Title: Thalassiosira pseudonana THAPSDRAFT_4819 (Uncharacterized protein)

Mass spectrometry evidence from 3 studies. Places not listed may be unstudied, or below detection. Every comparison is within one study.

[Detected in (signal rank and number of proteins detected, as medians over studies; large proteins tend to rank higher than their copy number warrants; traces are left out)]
- cultured cells — no. 440 of 2700 (3 studies, 36 to 590)

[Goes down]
- high pCO2 low pH vs low pCO2 low pH — Thalassiosira pseudonana CCMP1335 cell cultures grown in pH-stat — 2.4x (n=4)
- high pCO2 low pH vs low pCO2 high pH — Thalassiosira pseudonana CCMP1335 cell cultures grown in pH-stat — 2.1x (n=4)